**Slc9a6 Sodium/hydrogen exchanger 6 in Mus musculus**

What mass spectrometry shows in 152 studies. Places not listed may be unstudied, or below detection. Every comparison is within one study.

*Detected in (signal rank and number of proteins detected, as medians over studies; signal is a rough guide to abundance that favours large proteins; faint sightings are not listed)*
  mast cells | rank 1800 of 6600 (1 study)
  hypothalamus | rank 2000 of 6300 (5 studies, 1300 to 2600)
  epididymal white adipose tissue | rank 2100 of 6700 (2 studies, 1900 to 2200)
  gonadal white adipocytes | rank 2300 of 7600 (1 study)
  hippocampal neurons | rank 2500 of 7300 (2 studies, 2300 to 2600)
  primary neurons | rank 2800 of 9200 (1 study)
  cortex | rank 2200 of 5400 (2 studies, 2200 to 2300)
  liver-recruited macrophages | rank 2100 of 4600 (1 study)
  cortical neurons | rank 2500 of 6500 (4 studies, 2300 to 3900)
  peritoneal mast cells | rank 2200 of 4700 (1 study)
  superior mesenteric artery | rank 1600 of 2400 (1 study)
  cortico-hippocampal neurons | rank 2100 of 4000 (1 study)
  cultured hippocampal neurons | rank 2200 of 4400 (1 study)
  brain | rank 2600 of 6000 (22 studies, middle half 1800 to 3100)
  mixed forebrain culture | rank 2000 of 3300 (1 study)
  dentate gyrus | rank 2400 of 4700 (1 study)
  hippocampus | rank 2600 of 5300 (19 studies, middle half 2100 to 2800)
  striatum | rank 2900 of 6500 (5 studies, 2300 to 3100)
  thalamus | rank 3500 of 8800 (1 study)
  cortical astrocytes | rank 3100 of 6500 (1 study)
  olfactory bulb | rank 2800 of 5200 (2 studies, 2400 to 3200)
  brain endothelial cells | rank 3400 of 7200 (1 study)
  cerebellum | rank 3200 of 6600 (3 studies, 3100 to 3300)
  cerebral cortex | rank 3000 of 5600 (8 studies, middle half 1800 to 3400)
  right ventricle | rank 2900 of 4900 (1 study)
  left ventricle | rank 2900 of 4700 (2 studies, 2800 to 3000)
  prefrontal cortex | rank 3100 of 5600 (4 studies, 2900 to 4200)
  nucleus accumbens | rank 3100 of 5400 (1 study)
  circle of Willis | rank 2700 of 4000 (1 study)
  gonadal adipose tissue | rank 3400 of 6400 (1 study)
  visceral adipose tissue | rank 4100 of 8700 (1 study)
  cortical cultures | rank 2900 of 4200 (1 study)
  peritoneal macrophages | rank 3700 of 6800 (1 study)
  thoracic aorta | rank 4000 of 7900 (1 study)
  cardiomyocytes | rank 3400 of 5800 (2 studies)
  kidney tubules | rank 3500 of 6100 (2 studies, 3000 to 4000)
  retina | rank 3500 of 6100 (3 studies, 2700 to 4800)
  adipose tissue | rank 3700 of 6500 (1 study)
  stomach | rank 4100 of 7700 (3 studies, 3600 to 4400)
  lung | rank 3800 of 6300 (11 studies, middle half 3000 to 3900)
  kidney | rank 4200 of 7400 (6 studies, 410 to 5300)
  fibroblasts | rank 4300 of 7900 (1 study)
  kidney glomerulus | rank 4600 of 8800 (1 study)
  heart | rank 3900 of 6000 (5 studies, 2600 to 4700)
  bone marrow-derived macrophages | rank 4000 of 6400 (2 studies, 3800 to 4200)
  lung fibroblasts | rank 4200 of 7100 (1 study)
  liver | rank 4300 of 7300 (14 studies, middle half 4000 to 4800)
  NSC-34 cells | rank 4000 of 6300 (1 study)
  podocytes | rank 4400 of 7400 (1 study)
  NIH-3T3 cells | rank 4200 of 6800 (1 study)
  splenic red pulp macrophages | rank 4100 of 6400 (1 study)
  testis | rank 4600 of 7800 (2 studies, 3900 to 5300)
  brown adipose tissue | rank 4600 of 7900 (1 study)
  cultured microglia | rank 4400 of 7000 (1 study)
  N9 microglia | rank 4300 of 6300 (1 study)
  colon | rank 5100 of 8800 (1 study)
  IMG microglial cells | rank 4800 of 7700 (2 studies, 4700 to 4800)
  subcutaneous adipose tissue | rank 5100 of 8700 (1 study)
  forebrain | rank 4800 of 7600 (1 study)
  pancreatic cancer cells | rank 4700 of 7100 (1 study)
  BV-2 cells | rank 5100 of 8100 (1 study)
  spinal cord macrophages | rank 5300 of 8400 (1 study)
  pancreas | rank 5200 of 7900 (1 study)
  embryonic fibroblasts | rank 5600 of 9000 (1 study)
  Th2 cells | rank 5000 of 7200 (1 study)
  spinal cord stem cell cultures | rank 5300 of 7700 (1 study)
  spleen | rank 5600 of 8500 (2 studies, 5500 to 5700)
  glomeruli | rank 6100 of 9700 (1 study)
  hepatoma cells | rank 5700 of 8600 (1 study)

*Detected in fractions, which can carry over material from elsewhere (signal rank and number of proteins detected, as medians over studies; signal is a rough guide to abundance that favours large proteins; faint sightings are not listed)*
  M1 myeloid leukemia cells, cell surface | rank 230 of 800 (1 study)
  brain, extracellular vesicles | rank 860 of 3700 (1 study)
  lung, extracellular vesicles | rank 720 of 2600 (1 study)
  cerebral cortex, synaptoneurosomes | rank 2500 of 8600 (1 study)

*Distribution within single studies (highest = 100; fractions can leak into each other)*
  brain 100, kidney 58, liver 34
  brain 100, kidney 55, liver 45
  brain 100, gonadal adipose tissue 70, stomach 56, lung 56, down to spleen 27
  fractions of 4T1 cells: 2800 g pellet 100, motile vesicles 93, blebbisomes 50, large extracellular vesicles 45, down to small extracellular vesicles 16

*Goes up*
  primary CD4+ T cells from mice transduced with a Foxk1 vector vs primary CD4+ T cells from mice transduced with an empty vector; FOXK1 overexpression vs empty vector, both activated with CD3/CD28 for 48 h: 1.6× (n=4)
  in vitro activated cytotoxic T lymphocytes from mouse, maintained in IL-2; Usp30 knockout vs wild type, IL-2 maintained: 3.5× (n=4)
  mouse embryonic fibroblasts and early iPSC colonies during reprogramming with Yamanaka factors; CYLD-deficient vs wild-type, day 3 of reprogramming: quantified only in KO day 3 (n=3)
  cytoplasmic fraction of livers from 3-month-old C57BL/6 mice; hepatocyte-specific Atg7 knockout vs control: 2.3×
  cytoplasmic fraction of livers from 3-month-old C57BL/6 mice; hepatocyte Atg7 knockout with p62 S351A vs control: 2.2×
  neocortex lysate of CD-1 mice; E15.5 vs E14: 2.1× (n=3)

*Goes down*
  primary B cells from mouse lymph nodes; activated vs naive: 1.7× (n=3)
  splenic CD23+ B cells from mice, purified and stimulated in vitro; TLR9 ligand added vs none, in wild-type B cells stimulated with anti-IgM and anti-CD40: 1.4× (n=4)
  splenic CD23+ B cells from mice, purified and stimulated in vitro; TLR9 ligand added vs none, in Rock1 knockout B cells stimulated with anti-IgM and anti-CD40: 1.3× (n=4)
  B cells purified from lymph nodes of adult C57BL/6 mice; anti-CD40 + IL-4 (40 h) vs naive: 1.6× (n=3)
  B cells purified from lymph nodes of adult C57BL/6 mice; anti-IgM (40 h) vs naive: 1.8× (n=3)
  B cells purified from lymph nodes of adult C57BL/6 mice; anti-IgM + anti-CD40 (40 h) vs naive: 2× (n=3)
  B cells purified from lymph nodes of adult C57BL/6 mice; anti-IgM + anti-CD40 + IL-4 (40 h) vs naive: 2.4× (n=3)
  B cells purified from lymph nodes of adult C57BL/6 mice; anti-IgM + IL-4 (40 h) vs naive: 1.7× (n=3)
  mouse embryonic fibroblasts and early iPSC colonies during reprogramming with Yamanaka factors; day 3 vs day 0 of reprogramming, CYLD-deficient: 1.9× (n=3)
  left ventricle of adult mice; high-fat diet, L-NAME and chronic hypoxia vs standard chow diet: 1.6× (n=5)
  cytoplasmic fraction of livers from 3-month-old C57BL/6 mice; p62 T352A knock-in vs p62 wild type, both with hepatocyte Atg7 knockout: 2.4×
  superior mesenteric artery of 14-week-old mice; smooth muscle-specific LRP1 knockout vs wild type: 2.2× (n=4)

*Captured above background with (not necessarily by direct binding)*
  biotin-labeled proteins enriched from mouse cerebellum after in vivo photo-proximity labeling with labeling reagent 2; Nb381-DBF (GRID2-targeted) vs MBF-COOH photosensitizer: quantified only in Nb381-DBF (n=2)
  acyl-biotin exchange pull-downs from immortalized mouse bone marrow-derived macrophages; hydroxylamine-treated vs no-hydroxylamine control, LPS-stimulated cells: quantified only in LPS HA+ (n=3)

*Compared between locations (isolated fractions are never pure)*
  extracellular vesicles from mouse 4T1 breast cancer cells; MoVes vs small EVs: 6.3× higher (n=3)
  extracellular vesicles from mouse 4T1 breast cancer cells; MoVes vs large EVs: 1.7× higher (n=3)
  Mus musculus; brain capillary fraction vs whole brain lysate: 2.3× lower (n=4)
  Mus musculus; isolated brain endothelial cells vs full brain tissue: 3× lower (n=4)
  Mus musculus; kidney vs brain: 1.8× lower (n=2)
  Mus musculus; kidney vs brain: 1.9× lower (n=2)
  Mus musculus; liver vs brain: 3× lower (n=2)
  Mus musculus; liver vs brain: 2.2× lower (n=2)

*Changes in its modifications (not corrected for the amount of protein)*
  S622 phosphorylation (A1L3P4): mouse Ba/F3 pro-B cells expressing JAK2 V617F; Ybx1 shRNA knockdown vs non-targeting shRNA: 2× higher (n=4)
  S632 phosphorylation (A1L3P4): mouse Ba/F3 pro-B cells expressing JAK2 V617F; Ybx1 shRNA knockdown vs non-targeting shRNA: quantified only in Ybx1 knockdown (n=4)
  S658 phosphorylation (A1L3P4): mouse 3T3-L1 adipocytes differentiated in culture; dexamethasone vs untreated, both insulin-stimulated: 2× higher (n=4)
  S658 phosphorylation (A1L3P4): mouse 3T3-L1 adipocytes differentiated in culture; antimycin A vs untreated, both insulin-stimulated: 7.3× higher (n=4)
  S658 phosphorylation (A1L3P4): mouse 3T3-L1 adipocytes differentiated in culture; antimycin A vs untreated, both unstimulated: 5.5× higher (n=4)
  S687 phosphorylation (A1L3P4): mouse 3T3-L1 adipocytes differentiated in culture; antimycin A vs untreated, both insulin-stimulated: 1.9× higher (n=4)
  S687 phosphorylation (A1L3P4): mouse Ba/F3 pro-B cells expressing JAK2 V617F; MEK inhibitor vs DMSO: 2× higher (n=4)
  T667 phosphorylation (A1L3P4): mouse 3T3-L1 adipocytes differentiated in culture; dexamethasone vs untreated, both insulin-stimulated: 5.7× higher (n=4)
  T667 phosphorylation (A1L3P4): mouse 3T3-L1 adipocytes differentiated in culture; antimycin A vs untreated, both insulin-stimulated: 25× higher (n=4)
  T667 phosphorylation (A1L3P4): mouse 3T3-L1 adipocytes differentiated in culture; antimycin A vs untreated, both unstimulated: 8.1× higher (n=4)